## Mus musculus Tubulin beta-2B chain (Tubb2b)

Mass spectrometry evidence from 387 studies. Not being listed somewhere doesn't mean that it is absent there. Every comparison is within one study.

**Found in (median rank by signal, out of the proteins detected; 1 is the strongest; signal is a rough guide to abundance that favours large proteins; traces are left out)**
cortical neurons (Mus musculus with West Nile virus): no. 3 of 4800 (1 study)
cultured hippocampal neurons: no. 3 of 4400 (1 study)
cortical neurons: no. 10 of 5200 (8 studies, middle half 6 to 30)
primary neurons: no. 12 of 5000 (2 studies, 2 to 23)
hippocampal neurons: no. 17 of 7300 (2 studies, 2 to 32)
embryonic cerebral cortex: no. 18 of 6200 (2 studies, 6 to 31)
tail tendon: no. 23 of 2300 (1 study)
neocortex: no. 39 of 5100 (1 study)
nucleus pulposus: no. 43 of 4300 (1 study)
cortico-hippocampal neurons: no. 43 of 3800 (1 study)
forebrain: no. 31 of 1800 (1 study)
Th2 cells: no. 70 of 7100 (1 study)
full-grown oocytes: no. 40 of 2200 (1 study)
tendon: no. 51 of 2300 (1 study)
cerebellum: no. 71 of 4400 (8 studies, middle half 40 to 150)
Purkinje cells: no. 55 of 2600 (1 study)
neural stem cells: no. 64 of 3600 (4 studies, 15 to 190)
cortical cultures: no. 60 of 2700 (2 studies, 28 to 91)
oocytes: no. 61 of 2000 (5 studies, 9 to 1000)
neuroblastoma tumor: no. 130 of 8200 (2 studies, 120 to 140)
pancreas: no. 74 of 2700 (3 studies, 65 to 500)
cortical cultures (Mus musculus with Human alphaherpesvirus 1): no. 100 of 4100 (1 study)
striatum: no. 130 of 5400 (8 studies, middle half 36 to 370)
C2C12 myotubes: no. 110 of 3800 (3 studies, 49 to 320)
sciatic nerve: no. 150 of 6700 (4 studies, 130 to 260)
pluripotent stem cells: no. 160 of 7000 (1 study)
cortical GFP-negative cells: no. 130 of 3900 (2 studies, 120 to 140)
hypothalamus: no. 140 of 4800 (8 studies, middle half 91 to 420)
brainstem: no. 160 of 5000 (2 studies, 19 to 300)
hippocampal graft (Homo sapiens with Mus musculus): no. 210 of 7600 (1 study)
late 2-cell embryo: no. 180 of 5200 (2 studies, 140 to 220)
renal proximal tubule cells: no. 120 of 2000 (1 study)
MII oocytes: no. 200 of 5200 (3 studies, 67 to 250)
olfactory bulb: no. 210 of 5200 (2 studies, 59 to 370)
frontal cortex: no. 220 of 5400 (2 studies, 150 to 300)
cortical thymic epithelial cells: no. 170 of 2900 (1 study)
late 1-cell embryo: no. 240 of 5200 (2 studies, 200 to 270)
C2C12 cells: no. 250 of 6100 (2 studies, 160 to 350)
cortex: no. 190 of 3400 (4 studies, 7 to 690)
oocytes and preimplantation embryos: no. 170 of 2600 (1 study)
4-cell embryo: no. 150 of 1700 (4 studies, 68 to 350)
spermatogonia: no. 330 of 7300 (1 study)
8-cell embryo: no. 170 of 1900 (4 studies, 57 to 330)
dentate gyrus: no. 240 of 3800 (2 studies, 100 to 390)
glomeruli: no. 400 of 9700 (1 study)
midbrain: no. 300 of 5100 (1 study)
lung tumor: no. 280 of 4400 (1 study)
retina: no. 290 of 4500 (10 studies, middle half 220 to 1000)
gastruloids: no. 310 of 5000 (1 study)
dorsal root ganglion: no. 390 of 7900 (3 studies, 260 to 2900)
retinal progenitor cells: no. 310 of 4700 (1 study)
hippocampus: no. 290 of 4100 (32 studies, middle half 97 to 560)
mast cells: no. 370 of 6600 (1 study)
microglia: no. 360 of 6000 (9 studies, middle half 270 to 540)
somites: no. 440 of 7500 (1 study)
astrocytes: no. 420 of 6800 (2 studies, 280 to 570)
intestinal smooth muscle: no. 160 of 960 (1 study)
embryonic stem cells: no. 390 of 5000 (25 studies, middle half 230 to 700)
cerebral cortex: no. 390 of 5000 (11 studies, middle half 120 to 1300)
iKras PDAC cells: no. 410 of 5100 (1 study)
glomerular endothelial cells: no. 370 of 4000 (1 study)
anterior presomitic mesoderm: no. 510 of 7500 (1 study)
cultured microglia: no. 500 of 7000 (1 study)
intestinal villus: no. 190 of 1000 (1 study)
head: no. 480 of 5800 (1 study)
1-cell embryo: no. 290 of 2000 (2 studies, 57 to 510)
spleen: no. 590 of 8100 (5 studies, 19 to 3500)
morula: no. 260 of 1600 (3 studies, 130 to 430)
thymus: no. 610 of 7900 (2 studies, 59 to 1200)
brain: no. 500 of 5300 (26 studies, middle half 120 to 1200)
dentate gyrus granule cell layer: no. 430 of 3700 (1 study)
germinal vesicle oocytes: no. 430 of 3800 (2 studies, 31 to 820)
posterior presomitic mesoderm: no. 630 of 7400 (1 study)
spinal cord: no. 430 of 3300 (5 studies, 24 to 1000)
cecum: no. 510 of 4200 (1 study)
AML12 cells: no. 590 of 5600 (2 studies, 330 to 850)
ovary: no. 740 of 7900 (1 study)
blastocyst: no. 570 of 4300 (4 studies, 120 to 860)
intestinal crypt (Paneth cell-enriched): no. 280 of 1000 (1 study)
CGR8 cells: no. 680 of 6000 (1 study)
MEF cells: no. 640 of 5100 (1 study)
2-cell embryo: no. 410 of 1800 (2 studies, 70 to 760)
Neuro-2a cells: no. 670 of 4400 (2 studies, 660 to 690)
cochlea: no. 360 of 1300 (1 study)
kidney glomerulus: no. 970 of 8800 (1 study)
neural progenitor cells: no. 710 of 4600 (2 studies, 40 to 1400)
cortical astrocytes: no. 370 of 1200 (1 study)
hippocampal CA pyramidal cell layer: no. 690 of 3800 (1 study)
MutuDC cells: no. 910 of 6400 (1 study)
primary myoblasts: no. 890 of 6000 (1 study)
mIMCD-3 cells: no. 820 of 5100 (2 studies, 680 to 970)
embryonic fibroblasts: no. 850 of 5300 (18 studies, middle half 400 to 1500)
small intestine: no. 1000 of 6900 (1 study)
intestine: no. 1100 of 7800 (2 studies, 1000 to 1200)
intestinal organoids: no. 950 of 5300 (2 studies, 880 to 1000)
kidney: no. 970 of 5100 (17 studies, middle half 670 to 1900)
embryo: no. 1000 of 5400 (2 studies, 130 to 1900)
tenocytes: no. 1100 of 6200 (1 study)
brown adipose tissue: no. 1000 of 5200 (4 studies, 64 to 3900)
AML cells: no. 1100 of 5600 (1 study)
subcutaneous white adipose tissue: no. 1200 of 6900 (2 studies, 91 to 2300)
mesangial cells: no. 860 of 3500 (1 study)
embryonic heart ventricle: no. 330 of 500 (1 study)
heart: no. 980 of 4200 (15 studies, middle half 600 to 1900)
glomerulus: no. 1100 of 5100 (4 studies, 250 to 1900)
E0771 cells: no. 1300 of 6000 (1 study)
tibialis anterior muscle: no. 950 of 3000 (1 study)
metaphase II oocytes: no. 730 of 1600 (1 study)
mammary tumor cells: no. 960 of 2700 (1 study)
aorta: no. 1200 of 4200 (2 studies, 320 to 2100)
podocytes: no. 1400 of 5500 (2 studies, 56 to 2700)
spermatocytes: no. 1600 of 7000 (1 study)
prefrontal cortex: no. 1600 of 6300 (2 studies, 72 to 3000)
NIH-3T3 cells: no. 1600 of 6200 (2 studies, 47 to 3200)
spinal cord stem cell cultures: no. 1500 of 4900 (1 study)
skeletal muscle: no. 1600 of 5600 (4 studies, 570 to 3000)
BV-2 cells: no. 1800 of 7100 (2 studies, 840 to 2800)
bone marrow-derived macrophages: no. 1700 of 6300 (4 studies, 240 to 4400)
left atrium: no. 1600 of 5500 (1 study)
lung tumor-derived cells: no. 930 of 1800 (1 study)
embryo head: no. 1900 of 7400 (1 study)
Paneth cells (Mus musculus with Salmonella enterica): no. 1500 of 4600 (1 study)
stomach: no. 2000 of 8000 (2 studies, 1000 to 3100)
RAW264.7 cells (Mus musculus with Streptococcus suis): no. 1200 of 2800 (1 study)
kidney medullary cells: no. 1500 of 4200 (1 study)
Paneth cells: no. 1600 of 4600 (1 study)
preMegE bone marrow progenitors: no. 1500 of 4200 (1 study)
colon: no. 1500 of 3900 (3 studies, 560 to 2000)
muscle: no. 1500 of 3500 (1 study)
preCFU-E bone marrow progenitors: no. 1700 of 4400 (1 study)
lung: no. 2000 of 6300 (7 studies, 25 to 4200)
pancreatic islets: no. 2200 of 7200 (4 studies, 280 to 3700)
forearm bone: no. 2100 of 6400 (1 study)
Th17 cells: no. 1500 of 3100 (1 study)
Hepa 1-6 cells: no. 1800 of 4500 (1 study)
paw skin: no. 2200 of 6900 (2 studies, 1300 to 3100)
heart left ventricle: no. 1100 of 1500 (3 studies, 1000 to 1500)
triceps brachii muscle: no. 1200 of 2000 (1 study)
round spermatids: no. 2300 of 7000 (1 study)
immortalized macrophages: no. 1200 of 1900 (1 study)
blood progenitor cells: no. 2500 of 8300 (1 study)
right ventricle: no. 2000 of 4900 (2 studies, 1300 to 2700)
IMG microglial cells: no. 2700 of 8100 (1 study)
naive CD8+ T cells: no. 2000 of 4300 (1 study)
J774A.1 cells: no. 2400 of 5900 (1 study)
left ventricle: no. 2200 of 4800 (2 studies, 1300 to 3200)
lens fiber cells: no. 1500 of 2300 (1 study)
calvaria: no. 2200 of 4600 (1 study)
testis: no. 3000 of 7800 (4 studies, 21 to 3600)
naive CD4+ T cells: no. 1900 of 3100 (1 study)
CD4+ T cells: no. 2600 of 5900 (4 studies, 2500 to 5000)
spinal cord neural stem cells: no. 2600 of 5400 (1 study)
liver endothelial cells: no. 2300 of 4100 (1 study)
right atrium: no. 2700 of 5500 (2 studies, 1700 to 3600)
Ba/F3 cells: no. 3100 of 5700 (1 study)
fetal liver HSPCs: no. 2500 of 3800 (1 study)
CLU177 cells: no. 2700 of 4100 (1 study)
spleen B cells: no. 3100 of 5400 (1 study)
small cell lung cancer cells: no. 3300 of 5700 (1 study)
LM3 cells: no. 3600 of 5800 (1 study)
epididymal white adipose tissue: no. 3900 of 6700 (2 studies, 3700 to 4200)
thalamus: no. 4600 of 8800 (1 study)
femur: no. 3900 of 6200 (1 study)
T cells: no. 4100 of 6800 (2 studies, 3200 to 5100)
pelvis: no. 4100 of 6100 (1 study)
B cells: no. 4400 of 6800 (2 studies, 3900 to 4900)
spinal cord macrophages: no. 5000 of 8400 (1 study)

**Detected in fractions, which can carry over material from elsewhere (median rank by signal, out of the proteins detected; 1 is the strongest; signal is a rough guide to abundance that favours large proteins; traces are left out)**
spinal cord, insoluble fraction: no. 6 of 3800 (1 study)
striatum, synaptosomes: no. 9 of 7800 (1 study)
frontal cortex, synaptosomes: no. 6 of 3000 (1 study)
cortical neurons, axons: no. 4 of 1100 (1 study)
inferior colliculus, synaptosome-enriched P2 fraction: no. 9 of 4700 (1 study)
brain, synaptoneurosomes: no. 43 of 4300 (1 study)
cerebellar neurons, axons: no. 23 of 1100 (1 study)
hippocampus, cytosol: no. 71 of 7800 (1 study)
cultured cancer cell lines, extracellular vesicles: no. 35 of 1400 (1 study)
C2C12 cells, cytoplasm: no. 96 of 6900 (1 study)
hippocampus, soluble fraction: no. 46 of 1500 (1 study)
macrophages, ribosomes: no. 53 of 1400 (1 study)
primary neurons, culture medium: no. 36 of 470 (1 study)
striatum, synaptic membranes: no. 94 of 3000 (1 study)
cerebral cortex, cytosol: no. 160 of 8200 (1 study)
C2C12 cells, nucleus: no. 140 of 5800 (1 study)
brain, myelin: no. 68 of 1100 (2 studies, 34 to 100)
cortical cultures, culture medium (Mus musculus with Human alphaherpesvirus 1): no. 110 of 2600 (1 study)
cortical cultures, culture medium: no. 110 of 2500 (1 study)
synaptosomes: no. 140 of 2300 (2 studies, 5 to 270)
cerebral cortex, synaptosomes: no. 320 of 8100 (1 study)
embryonic fibroblasts, cytoplasm: no. 160 of 2000 (1 study)
prefrontal cortex, synaptic membranes: no. 210 of 3100 (1 study)
cerebellum, synaptic membranes: no. 230 of 3000 (1 study)
hippocampus, synaptic membranes: no. 230 of 2900 (1 study)
brain, membranes: no. 290 of 4000 (2 studies, 160 to 420)
embryonic stem cells, mitotic chromosomes: no. 320 of 3100 (1 study)
embryonic stem cells, nucleus: no. 390 of 4200 (1 study)
embryonic fibroblasts, membranes: no. 380 of 3700 (1 study)
forebrain excitatory neurons, nucleus: no. 310 of 2100 (1 study)
neocortex, 80S ribosomes: no. 330 of 2200 (1 study)
hippocampus, synaptosomes: no. 520 of 5000 (3 studies, 230 to 1400)
pluripotent stem cells, chromatin: no. 570 of 5600 (1 study)
striatum, crude synaptosomes: no. 230 of 830 (1 study)
striatum synaptosomes, synaptosomes: no. 440 of 2500 (1 study)
embryonic stem cells, cytosol: no. 510 of 3300 (1 study)
brown adipose tissue, mitochondria: no. 590 of 4300 (1 study)
cortical neurons, membranes: no. 400 of 1900 (1 study)
Neuro-2a cells, soluble fraction: no. 340 of 1300 (1 study)
tail tendon, soluble fraction: no. 530 of 2600 (1 study)
brain, extracellular vesicles: no. 640 of 3700 (1 study)
iKras PDAC cells, OOPS organic phase: no. 620 of 2800 (1 study)
iKras PDAC cells, RNA-bound proteins (OOPS interface): no. 640 of 2600 (1 study)
stem cells, chromatin: no. 830 of 4300 (1 study)
cerebral cortex, synaptoneurosomes: no. 1200 of 5500 (2 studies, 13 to 2400)
small intestinal epithelial cells, cytosol: no. 1300 of 4900 (1 study)
heart, membranes: no. 1400 of 4900 (1 study)
brain microvessels, microvascular fragments: no. 2100 of 9100 (1 study)

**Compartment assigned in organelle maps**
cytosol: E14TG2a cells

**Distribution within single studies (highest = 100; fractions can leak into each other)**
podocytes 100, glomerular endothelial cells 11, mesangial cells 5
4-cell embryo 100, MII oocytes 94, late 1-cell embryo 93, late 2-cell embryo 84, down to blastocyst 43
microglia 100, cultured microglia 68, BV-2 cells 34
sciatic nerve 100, dorsal spinal cord 97, dorsal root ganglion 51, paw skin 4
fractions of neural stem cells: cytosol 100, whole 59, nucleus 35

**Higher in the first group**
anti-IgM (40 h) vs naive, in B cells purified from lymph nodes of adult C57BL/6 mice: 1.6× (n=3)
anti-IgM + anti-CD40 (40 h) vs naive, in B cells purified from lymph nodes of adult C57BL/6 mice: 2.1× (n=3)
anti-IgM + anti-CD40 + IL-4 (40 h) vs naive, in B cells purified from lymph nodes of adult C57BL/6 mice: 3.2× (n=3)
anti-IgM + IL-4 (40 h) vs naive, in B cells purified from lymph nodes of adult C57BL/6 mice: 2.5× (n=3)
Compound 27 Elovl1 inhibitor (5 days) vs vehicle, in cytoplasmic fraction of bone marrow cells from INR leukemic mice co-cultured with bone marrow endothelial cells: 1.8× (n=3)
K3 tauopathy model vs wild type, both vehicle-treated, in left brain hemisphere (without cerebellum) of male mice: 1.3× (n=4)
neonatal vs normal-hearing adult, in cochleae of male BALB/c mice vs cochleae of adult male BALB/c mice: 2.7× (n=3)
day 3 vs day 0 of reprogramming, CYLD-deficient, in mouse embryonic fibroblasts and early iPSC colonies during reprogramming with Yamanaka factors: 1.6× (n=3)
Bud23 knockout (Mck-Cre) vs Cre-negative littermate control, in hearts of 26-day-old Bud23 fl/fl mice: 1.6× (n=3)
Barth syndrome model vs wild type, both given solvent, in heart tissue of mice: quantified only in Barth model (n=3)
LPS (24 h) vs untreated, in wild type cells, in immortalized adult-derived mouse microglial (IMG) cells: 1.8× (n=3)
Pam3CSK4 priming then transfected Kdo2-lipid A vs untreated, in immortalized bone-marrow-derived macrophages from mice: quantified only in Primed + Kdo2 (n=3)
unilateral ureteral obstruction vs sham operation, in kidney of adult mice: 2.4× (n=5)
hepatocyte-specific Atg7 knockout vs control, in cytoplasmic fraction of livers from 3-month-old C57BL/6 mice: 30×
IL-4 and IL-33 vs untreated, in cultured primary mouse mast cells: 2× (n=4)
IgE, IL-4 and IL-33 vs untreated, in cultured primary mouse mast cells: 2.3× (n=4)
E15.5 vs E14, in neocortex lysate of CD-1 mice: 1.7× (n=3)
E17 vs E15.5, in polysome fraction from neocortex of CD-1 mice: 1.7× (n=3)
postnatal day 5 vs day 2, in oocytes isolated from mouse ovaries: 4.7× (n=6)
rd10 retinal degeneration vs wild type, both dark-reared, in retina of dark-reared C57BL/6J mice at about postnatal day 37: 1.7× (n=4)
4 weeks vs 1 week of age, in spleen of C57BL/6J mice: 1.6× (n=10)

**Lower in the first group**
blastocyst vs full-grown oocyte, in blastocysts from C57BL/6J female x PWK/PhJ male mice, cultured in vitro from 8-cell embryos vs full-grown oocytes of C57BL/6J female mice: 3.9× (n=2)
mTOR inhibitor (5 days) vs normal E4.5, in single pre-implantation mouse embryos: 1.9× (n=4)
4 weeks vs 1 week of age, in brain of C57BL/6J mice: 5.1× (n=9)
8 weeks vs 4 weeks of age, in brain of C57BL/6J mice: 1.5× (n=10)
7-nitroindazole vs untreated, in Cntnap2 knockout, in cerebral cortex of 6-week-old male mice: 2.2× (n=4)
Beng50 vs untreated, wild-type cells, in cultured mouse cells with wild-type ZNG1: 1.5× (n=4)
CYLD-deficient vs wild-type, day 4 of reprogramming, in mouse embryonic fibroblasts and early iPSC colonies during reprogramming with Yamanaka factors: 2.3× (n=3)
Clpp knockout vs control, both with non-targeting siRNA, in immortalized mouse embryonic fibroblasts: 1.8× (n=3)
Clpp knockout plus Lonp1 knockdown vs control, in immortalized mouse embryonic fibroblasts: 2.4× (n=3)
48 h of epiblast-like cell induction vs untreated, in mouse embryonic stem cells (E14TG2a) differentiated towards epiblast-like cells: 1.9× (n=4)
72 h of epiblast-like cell induction vs untreated, in mouse embryonic stem cells (E14TG2a) differentiated towards epiblast-like cells: 3× (n=4)
epiblast-like stem cells (72 h) vs 2iL ground state, in mouse E14Tg2a embryonic stem cells: 2.1× (n=3)
2iL to serum/LIF for 3 days vs 2iL, in mouse E14Tg2a embryonic stem cells: 1.7× (n=3)
2iL to serum/LIF for 7 days vs 2iL, in mouse E14Tg2a embryonic stem cells: 1.6× (n=3)
CHIR99021 only (PD0325901 withdrawn) for 3 days vs 2iL, in mouse E14Tg2a embryonic stem cells: 1.7× (n=3)
XO vs XX wild type, in female 1.8 XX mouse embryonic stem cells: 1.7× (n=6)
Klhl13 and Dusp9 heterozygous deletion vs XX wild type, in female 1.8 XX mouse embryonic stem cells: 1.5× (n=6)
epiblast-like cells (48 h differentiation) vs naive embryonic stem cells, both wild type, in epiblast-like cells differentiated for 48 h from mouse J1 embryonic stem cells vs naive mouse J1 embryonic stem cells cultured in 2i/LIF: 2.3× (n=3)
18 months vs 10 weeks of age, in frontal cortex of wild-type mice: 2.2× (n=4)
48 h vs 0 h, in mouse embryonic stem cell-derived gastruloids: 2.3× (n=3)
72 h vs 0 h, in mouse embryonic stem cell-derived gastruloids: 1.8× (n=3)
96 h vs 0 h, in mouse embryonic stem cell-derived gastruloids: 3.5× (n=3)
120 h vs 0 h, in mouse embryonic stem cell-derived gastruloids: 2.3× (n=3)
CCDC134 knockout vs control sgRen, in Hoxb8-immortalized myeloid progenitors from C57BL/6 mice differentiated into macrophages in culture: 1.7× (n=4)
Kdm5b knockout pool vs wild type, in immortalized adult-derived mouse microglial (IMG) cells: 1.6× (n=3)
differentiated enterocyte-like state (Wnt inhibition with IWP-2) vs crypt-like state (Wnt stimulation with CHIR99021), in mini-gut organoids grown from mouse Lgr5+ intestinal stem cells in Matrigel: 2.1× (n=3)
cisplatin-treated alveolar lesions vs vehicle-treated central lesions, in microdissected small cell lung cancer tumor areas from formalin-fixed lungs of RPF genetically engineered mice: 2.3× (n=3)
osmotic stress (sucrose 450 mosm/L, 24 h) vs control medium, both mock transfected, in mouse embryonic fibroblast (MEF) cells: 1.7× (n=5)
osmotic stress (sucrose 450 mosm/L, 24 h) vs control medium, both Bpgm knockdown, in mouse embryonic fibroblast (MEF) cells: 1.7× (n=5)
APP NL-G-F knock-in vs wild type, 12 months old, in CD11b-positive microglia isolated from cerebrum of mice: 1.6× (n=3)
Erk1 R84H vs wild-type Erk1, day 3, in NIH3T3 mouse fibroblast stable clones expressing human Erk1: 4.5× (n=3)
Padi6 homozygous knockout vs Padi6 heterozygous, in germinal vesicle oocytes of Padi6 mutant mice: 2.9× (n=3)

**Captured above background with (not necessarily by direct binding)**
doxycycline-induced V2 complementation vs no doxycycline, in BiCAP GFP-trap pull-downs of FAM134B1-Venus fragment complexes from C2C12 myotubes: 2.7× (n=4)
FAM134B1/FAM134B2 complex pull-down vs uninduced control, in BiCAP GFP-trap pull-downs of FAM134B1-Venus fragment complexes from C2C12 myotubes: 2.5× (n=4)
wild-type bait pull-down vs control pull-down, in affinity pull-downs from cultured mouse cells: 2.5× (n=3)
TBK1 pull-down vs GFP alone, in affinity pull-downs from cultured mouse cells: 5.6× (n=8)
TUBA4A pull-down vs GFP alone, in affinity pull-downs from cultured mouse cells: 190× (n=8)
alpha-adducin pull-down vs control IgG, in co-immunoprecipitates from cultured mouse hippocampal neurons (DIV 20): quantified only in adducin bait (n=2)
ATG7(1) pull-down vs empty vector pull-down, in anti-FLAG pull-downs from Atg7 knockout mouse embryonic fibroblasts: 2.9× (n=3)
ATG7(2) pull-down vs empty vector pull-down, in anti-FLAG pull-downs from Atg7 knockout mouse embryonic fibroblasts: 4.2× (n=3)
anti-DDX41 pull-down from wild-type vs IgG control pull-down, in anti-DDX41 or IgG immunoprecipitates from mouse retina: 2.7× (n=4)
APEX2 labeling vs APEX2-negative control, in streptavidin pull-downs from striatum of adult mice with APEX2 expressed in dopaminergic neurons: quantified only in Str APEX2 (n=4)
APEX2 labeling vs APEX2-negative control, in streptavidin pull-downs from ventral midbrain of adult mice with APEX2 expressed in dopaminergic neurons: quantified only in VM APEX2 (n=4)

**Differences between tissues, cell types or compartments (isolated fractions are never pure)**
brain capillary fraction vs whole brain lysate, in Mus musculus: 7.6× lower (n=4)
GFP-positive interneurons vs GFP-negative cells, both from sham mice, in Mus musculus: 2.2× higher (n=6)
GFP-positive interneurons vs GFP-negative cells, both sham, in Mus musculus: 1.6× higher (n=6)
dorsal spinal cord vs dorsal root ganglia, in Mus musculus: 1.9× higher (n=6)
nuclear extract vs cytosolic fraction, in fractions of E14 mouse embryonic stem cells: 6.2× lower (n=2)
Lgr5-high cells vs Lgr5-low cells, in Mus musculus: 2× higher (n=12)
mesangial cells vs endothelial cells, in Mus musculus: 2.1× lower (n=5)
nucleus vs whole cell input, in mouse neural stem cells: 1.6× lower (n=4)
nucleus vs cytosol, in mouse neural stem cells: 2.8× lower (n=4)
podocytes vs endothelial cells, in Mus musculus: 4.9× higher (n=5)